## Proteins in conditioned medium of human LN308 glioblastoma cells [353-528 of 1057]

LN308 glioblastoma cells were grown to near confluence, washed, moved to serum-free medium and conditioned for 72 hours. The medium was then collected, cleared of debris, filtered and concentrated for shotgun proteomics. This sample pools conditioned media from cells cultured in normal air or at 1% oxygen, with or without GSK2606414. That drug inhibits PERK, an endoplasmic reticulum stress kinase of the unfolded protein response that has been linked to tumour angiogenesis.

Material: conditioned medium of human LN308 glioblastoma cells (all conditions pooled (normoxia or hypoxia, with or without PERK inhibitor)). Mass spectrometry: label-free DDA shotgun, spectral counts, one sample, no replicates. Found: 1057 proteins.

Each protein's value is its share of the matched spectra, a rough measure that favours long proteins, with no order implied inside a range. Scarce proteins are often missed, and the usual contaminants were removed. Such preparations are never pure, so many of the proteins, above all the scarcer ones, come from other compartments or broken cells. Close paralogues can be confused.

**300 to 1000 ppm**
- Cytosolic acyl coenzyme A thioester hydrolase (ACOT7) [O00154]; annotated in: cytoplasm and cytosol
- Disintegrin and metalloproteinase domain-containing protein 9 (ADAM9) [Q13443]; annotated in: cell membrane and secreted
- Alcohol dehydrogenase class-3 (ADH5) [P11766]; annotated in: cytoplasm
- Apoptosis-inducing factor 1, mitochondrial (AIFM1) [O95831]; annotated in: mitochondrion and cytoplasm
- Aldo-keto reductase family 1 member B1 (AKR1B1) [P15121]; annotated in: cytoplasm
- AP-2 complex subunit alpha-1 (AP2A1) [O95782]; annotated in: cell membrane and membrane
- ADP-ribosylation factor-like protein 3 (ARL3) [P36405]; annotated in: Golgi and cytoplasm
- Actin-related protein 2/3 complex subunit 1B (ARPC1B) [O15143]; annotated in: cytoplasm and cytoskeleton
- V-type proton ATPase subunit S1 (ATP6AP1) [Q15904]; annotated in: endoplasmic reticulum and cytoplasmic vesicle
- V-type proton ATPase catalytic subunit A (ATP6V1A) [P38606]; annotated in: cytoplasm and cytosol
- Attractin (ATRN) [O75882]; annotated in: cell membrane and secreted
- Barrier-to-autointegration factor (BANF1) [O75531]; annotated in: nucleus and chromosome
- Basal cell adhesion molecule (BCAM) [P50895]; annotated in: cell membrane
- Biliverdin reductase A (BLVRA) [P53004]; annotated in: cytoplasm and cytosol
- BolA-like protein 2 (BOLA2) [Q9H3K6]; annotated in: cytoplasm and nucleus
- 3'(2'),5'-bisphosphate nucleotidase 1 (BPNT1) [O95861]
- Carbonic anhydrase 2 (CA2) [P00918]; annotated in: cytoplasm and cell membrane
- F-actin-capping protein subunit alpha-2 (CAPZA2) [P47755]
- Chromobox protein homolog 3 (CBX3) [Q13185]; annotated in: nucleus
- CD44 antigen (CD44) [P16070]; annotated in: cell membrane and cell projection
- Cadherin-13 (CDH13) [P55290]; annotated in: cell membrane and cytoplasm
- Cyclin-dependent kinase inhibitor 2A (CDKN2A) [P42771]; annotated in: cytoplasm and nucleus
- Cofilin-2 (CFL2) [Q9Y281]; annotated in: nucleus and cytoplasm
- Cysteine and histidine-rich domain-containing protein 1 (CHORDC1) [Q9UHD1]
- Collagen alpha-2(IV) chain (COL4A2) [P08572]; annotated in: secreted and extracellular space
- Collagen alpha-1(VII) chain (COL7A1) [Q02388]; annotated in: secreted and extracellular space
- Coatomer subunit epsilon (COPE) [O14579]; annotated in: cytoplasm and Golgi
- Coactosin-like protein (COTL1) [Q14019]; annotated in: cytoplasm and cytoskeleton
- Ceruloplasmin (CP) [P00450]; annotated in: secreted
- Probable serine carboxypeptidase CPVL (CPVL) [Q9H3G5]
- Cysteine-rich motor neuron 1 protein (CRIM1) [Q9NZV1]; annotated in: secreted and cell membrane
- Interleukin-8 (CXCL8) [P10145]; annotated in: secreted
- Dystroglycan 1 (DAG1) [Q14118]; annotated in: secreted and extracellular space
- Aspartate--tRNA ligase, cytoplasmic (DARS1) [P14868]; annotated in: cytoplasm and cytosol
- ATP-dependent RNA helicase DDX1 (DDX1) [Q92499]; annotated in: nucleus and cytoplasm
- ATP-dependent RNA helicase DDX3X (DDX3X) [O00571]; annotated in: cell membrane and nucleus
- ATP-dependent RNA helicase A (DHX9) [Q08211]; annotated in: nucleus and nucleoplasm
- DnaJ homolog subfamily B member 1 (DNAJB1) [P25685]; annotated in: cytoplasm and nucleus
- Deoxyribonuclease-2-alpha (DNASE2) [O00115]; annotated in: lysosome
- Dipeptidyl peptidase 3 (DPP3) [Q9NY33]; annotated in: cytoplasm and cytosol
- Protein dpy-30 homolog (DPY30) [Q9C005]; annotated in: nucleus and Golgi
- Dihydropyrimidinase-related protein 3 (DPYSL3) [Q14195]; annotated in: cytoplasm and cell projection
- Destrin (DSTN) [P60981]
- Deoxyuridine 5'-triphosphate nucleotidohydrolase, mitochondrial (DUT) [P33316]; annotated in: nucleus and mitochondrion
- Elongation factor 1-beta (EEF1B2) [P24534]
- Eukaryotic translation initiation factor 1 (EIF1) [P41567]; annotated in: cytoplasm
- Eukaryotic translation initiation factor 2 subunit 3 (EIF2S3) [P41091]; annotated in: cytoplasm and cytosol
- Eukaryotic translation initiation factor 4 gamma 1 (EIF4G1) [Q04637]; annotated in: cytoplasm and nucleus
- Eukaryotic translation initiation factor 4H (EIF4H) [Q15056]; annotated in: cytoplasm and perinuclear region
- Elongin-B (ELOB) [Q15370]; annotated in: nucleus
- Fumarate hydratase, mitochondrial (FH) [P07954]; annotated in: mitochondrion and cytoplasm
- Four and a half LIM domains protein 1 (FHL1) [Q13642]; annotated in: cytoplasm and nucleus
- Peptidyl-prolyl cis-trans isomerase FKBP4 (FKBP4) [Q02790]; annotated in: cytoplasm and cytosol
- Far upstream element-binding protein 1 (FUBP1) [Q96AE4]; annotated in: nucleus
- Plasma alpha-L-fucosidase (FUCA2) [Q9BTY2]; annotated in: secreted
- Ras GTPase-activating protein-binding protein 1 (G3BP1) [Q13283]; annotated in: cytoplasm and cytosol
- Rab GDP dissociation inhibitor alpha (GDI1) [P31150]; annotated in: cytoplasm and Golgi
- Alpha-galactosidase A (GLA) [P06280]; annotated in: lysosome
- Golgi-associated plant pathogenesis-related protein 1 (GLIPR2) [Q9H4G4]; annotated in: Golgi
- Glia maturation factor beta (GMFB) [P60983]
- Guanine nucleotide-binding protein G(I)/G(S)/G(T) subunit beta-1 (GNB1) [P62873]
- Guanine nucleotide-binding protein G(I)/G(S)/G(T) subunit beta-2 (GNB2) [P62879]; annotated in: cytoplasm and perinuclear region
- N-acetylglucosamine-6-sulfatase (GNS) [P15586]; annotated in: lysosome
- Golgi membrane protein 1 (GOLM1) [Q8NBJ4]; annotated in: Golgi
- Glypican-3 (GPC3) [P51654]; annotated in: cell membrane
- Glypican-4 (GPC4) [O75487]; annotated in: cell membrane and secreted
- Histone H1.4 (H1-4) [P10412]; annotated in: nucleus and chromosome
- Hepatoma-derived growth factor (HDGF) [P51858]; annotated in: nucleus and cytoplasm
- Beta-hexosaminidase subunit alpha (HEXA) [P06865]; annotated in: lysosome
- Adenosine 5'-monophosphoramidase HINT1 (HINT1) [P49773]; annotated in: cytoplasm and nucleus
- Non-histone chromosomal protein HMG-17 (HMGN2) [P05204]; annotated in: nucleus and cytoplasm
- Heterogeneous nuclear ribonucleoproteins C1/C2 (HNRNPC) [P07910]; annotated in: nucleus
- Heterogeneous nuclear ribonucleoprotein U (HNRNPU) [Q00839]; annotated in: nucleus and chromosome
- Heat shock 70 kDa protein 13 (HSPA13) [P48723]; annotated in: microsome and endoplasmic reticulum
- Intercellular adhesion molecule 1 (ICAM1) [P05362]; annotated in: membrane
- Insulin-like growth factor-binding protein 4 (IGFBP4) [P22692]; annotated in: secreted
- Integrin beta-1 (ITGB1) [P05556]; annotated in: cell membrane and cell projection
- Inosine triphosphate pyrophosphatase (ITPA) [Q9BY32]; annotated in: cytoplasm
- Lysine--tRNA ligase (KARS1) [Q15046]; annotated in: cytoplasm and cytosol
- KH domain-containing, RNA-binding, signal transduction-associated protein 1 (KHDRBS1) [Q07666]; annotated in: nucleus and cytoplasm
- Lysosome-associated membrane glycoprotein 2 (LAMP2) [P13473]; annotated in: lysosome and endosome membrane
- LIM and SH3 domain protein 1 (LASP1) [Q14847]; annotated in: cytoplasm and cell cortex
- Vesicular integral-membrane protein VIP36 (LMAN2) [Q12907]; annotated in: endoplasmic reticulum and Golgi
- Leucine-rich repeat-containing protein 47 (LRRC47) [Q8N1G4]
- Lysosomal alpha-mannosidase (MAN2B1) [O00754]; annotated in: lysosome
- Mitogen-activated protein kinase 1 (MAPK1) [P28482]; annotated in: cytoplasm and cytoskeleton
- Methionine--tRNA ligase, cytoplasmic (MARS1) [P56192]; annotated in: cytoplasm and cytosol
- S-adenosylmethionine synthase isoform type-2 (MAT2A) [P31153]
- Midkine (MDK) [P21741]; annotated in: secreted
- NADP-dependent malic enzyme (ME1) [P48163]; annotated in: cytoplasm
- Macrophage migration inhibitory factor (MIF) [P14174]; annotated in: secreted and cytoplasm
- Matrix metalloproteinase-14 (MMP14) [P50281]; annotated in: cell membrane and melanosome
- Myosin regulatory light chain 12A (MYL12A) [P19105]
- Neogenin (NEO1) [Q92859]; annotated in: cell membrane
- Sialidase-1 (NEU1) [Q99519]; annotated in: lysosome and cell membrane
- Neurofascin (NFASC) [O94856]; annotated in: cell membrane and cell junction
- ADP-sugar pyrophosphatase (NUDT5) [Q9UKK9]; annotated in: nucleus
- Obg-like ATPase 1 (OLA1) [Q9NTK5]; annotated in: cytoplasm and nucleus
- Platelet-activating factor acetylhydrolase IB subunit alpha1 (PAFAH1B3) [Q15102]; annotated in: cytoplasm
- Peptidyl-glycine alpha-amidating monooxygenase (PAM) [P19021]; annotated in: cytoplasmic vesicle and secretory vesicle membrane
- Poly(rC)-binding protein 1 (PCBP1) [Q15365]; annotated in: nucleus and cytoplasm
- Poly(rC)-binding protein 2 (PCBP2) [Q15366]; annotated in: nucleus and cytoplasm
- Programmed cell death protein 5 (PDCD5) [O14737]
- Platelet-derived growth factor C (PDGFC) [Q9NRA1]; annotated in: cytoplasm and cytosol
- Xaa-Pro dipeptidase (PEPD) [P12955]
- ATP-dependent 6-phosphofructokinase, platelet type (PFKP) [Q01813]; annotated in: cytoplasm
- Profilin-2 (PFN2) [P35080]; annotated in: cytoplasm and cytoskeleton
- 6-phosphogluconolactonase (PGLS) [O95336]; annotated in: cytoplasm
- Pirin (PIR) [O00625]; annotated in: nucleus and cytoplasm
- Peptidyl-prolyl cis-trans isomerase D (PPID) [Q08752]; annotated in: cytoplasm and nucleus
- Serine/threonine-protein phosphatase 2A 65 kDa regulatory subunit A alpha isoform (PPP2R1A) [P30153]; annotated in: cytoplasm and nucleus
- Peroxiredoxin-4 (PRDX4) [Q13162]; annotated in: cytoplasm and endoplasmic reticulum
- Endothelial protein C receptor (PROCR) [Q9UNN8]; annotated in: membrane
- Serine protease 23 (PRSS23) [O95084]; annotated in: secreted
- Proteasome subunit beta type-2 (PSMB2) [P49721]; annotated in: cytoplasm and nucleus
- Proteasome subunit beta type-4 (PSMB4) [P28070]; annotated in: cytoplasm and nucleus
- Proteasome subunit beta type-6 (PSMB6) [P28072]; annotated in: cytoplasm and nucleus
- 26S proteasome regulatory subunit 6B (PSMC4) [P43686]; annotated in: cytoplasm and nucleus
- Proteasome activator complex subunit 3 (PSME3) [P61289]; annotated in: nucleus and cytoplasm
- Receptor-type tyrosine-protein phosphatase kappa (PTPRK) [Q15262]; annotated in: cell junction and adherens junction
- Glutamine--tRNA ligase (QARS1) [P47897]; annotated in: cytoplasm and cytosol
- Ras-related C3 botulinum toxin substrate 1 (RAC1) [P63000]; annotated in: cell membrane and melanosome
- UV excision repair protein RAD23 homolog B (RAD23B) [P54727]; annotated in: nucleus and cytoplasm
- Ran-specific GTPase-activating protein (RANBP1) [P43487]
- Ras-related protein Rap-1b (RAP1B) [P61224]; annotated in: cell membrane and cytoplasm
- RNA-binding motif protein, X chromosome (RBMX) [P38159]; annotated in: nucleus
- Transforming protein RhoA (RHOA) [P61586]; annotated in: cell membrane and cytoplasm
- Ribonuclease T2 (RNASET2) [O00584]; annotated in: secreted and lysosome
- Aminopeptidase B (RNPEP) [Q9H4A4]; annotated in: secreted
- Large ribosomal subunit protein uL1 (RPL10A) [P62906]; annotated in: cytoplasm
- Large ribosomal subunit protein eL19 (RPL19) [P84098]; annotated in: cytoplasm
- Large ribosomal subunit protein uL4 (RPL4) [P36578]; annotated in: cytoplasm
- Large ribosomal subunit protein eL8 (RPL7A) [P62424]; annotated in: cytoplasm
- Small ribosomal subunit protein eS10 (RPS10) [P46783]; annotated in: cytoplasm and nucleus
- Small ribosomal subunit protein uS17 (RPS11) [P62280]; annotated in: cytoplasm and nucleus
- Small ribosomal subunit protein uS11 (RPS14) [P62263]; annotated in: cytoplasm and nucleus
- Small ribosomal subunit protein uS5 (RPS2) [P15880]; annotated in: cytoplasm and nucleus
- Small ribosomal subunit protein uS10 (RPS20) [P60866]; annotated in: cytoplasm
- Small ribosomal subunit protein eS21 (RPS21) [P63220]; annotated in: cytoplasm and cytosol
- Small ribosomal subunit protein eS1 (RPS3A) [P61247]; annotated in: cytoplasm and nucleus
- Small ribosomal subunit protein eS4, X isoform (RPS4X) [P62701]; annotated in: cytoplasm and nucleus
- Small ribosomal subunit protein eS8 (RPS8) [P62241]; annotated in: cytoplasm and membrane
- Ribosome-binding protein 1 (RRBP1) [Q9P2E9]; annotated in: endoplasmic reticulum
- Protein S100-A10 (S100A10) [P60903]
- Protein S100-A13 (S100A13) [Q99584]; annotated in: cytoplasm and secreted
- Protein S100-A6 (S100A6) [P06703]; annotated in: nucleus and cytoplasm
- Ribosome maturation protein SBDS (SBDS) [Q9Y3A5]; annotated in: cytoplasm and nucleus
- Syntenin-1 (SDCBP) [O00560]; annotated in: cell junction and focal adhesion
- Protein transport protein Sec31A (SEC31A) [O94979]; annotated in: cytoplasm and cytoplasmic vesicle
- Semaphorin-3A (SEMA3A) [Q14563]; annotated in: secreted
- Septin-11 (SEPTIN11) [Q9NVA2]; annotated in: cytoplasm and cytoskeleton
- Septin-2 (SEPTIN2) [Q15019]; annotated in: cytoplasm and cytoskeleton
- Splicing factor 1 (SF1) [Q15637]; annotated in: nucleus
- Adapter SH3BGRL (SH3BGRL) [O75368]; annotated in: cytoplasm and cytosol
- Zinc transporter ZIP10 (SLC39A10) [Q9ULF5]; annotated in: cell membrane and apical cell membrane
- Amino acid transporter heavy chain SLC3A2 (SLC3A2) [P08195]; annotated in: apical cell membrane and cell membrane
- Small nuclear ribonucleoprotein Sm D2 (SNRPD2) [P62316]; annotated in: cytoplasm and cytosol
- Sorting nexin-12 (SNX12) [Q9UMY4]; annotated in: membrane
- Sclerostin domain-containing protein 1 (SOSTDC1) [Q6X4U4]; annotated in: secreted
- Sorcin (SRI) [P30626]; annotated in: cytoplasm and sarcoplasmic reticulum membrane
- Stathmin (STMN1) [P16949]; annotated in: cytoplasm and cytoskeleton
- Activated RNA polymerase II transcriptional coactivator p15 (SUB1) [P53999]; annotated in: nucleus
- Extracellular sulfatase Sulf-2 (SULF2) [Q8IWU5]; annotated in: endoplasmic reticulum and Golgi
- Lamina-associated polypeptide 2, isoforms beta/gamma (TMPO) [P42167]; annotated in: nucleus and cytoplasm
- Thymosin beta-10 (TMSB10) [P63313]; annotated in: cytoplasm and cytoskeleton
- Tropomyosin alpha-1 chain (TPM1) [P09493]; annotated in: cytoplasm and cytoskeleton
- Nucleoprotein TPR (TPR) [P12270]; annotated in: nucleus and nuclear pore complex
- Thioredoxin domain-containing protein 17 (TXNDC17) [Q9BRA2]; annotated in: cytoplasm
- Splicing factor U2AF 65 kDa subunit (U2AF2) [P26368]; annotated in: nucleus
- Ubiquitin-conjugating enzyme E2 L3 (UBE2L3) [P68036]; annotated in: nucleus and cytoplasm
- NEDD8-conjugating enzyme Ubc12 (UBE2M) [P61081]
- Ubiquitin-conjugating enzyme E2 N (UBE2N) [P61088]; annotated in: nucleus and cytoplasm
- Ubiquitin-fold modifier-conjugating enzyme 1 (UFC1) [Q9Y3C8]
- Ubiquitin carboxyl-terminal hydrolase 14 (USP14) [P54578]; annotated in: cytoplasm and cell membrane
- Vasodilator-stimulated phosphoprotein (VASP) [P50552]; annotated in: cytoplasm and cytoskeleton
- 14-3-3 protein eta (YWHAH) [Q04917]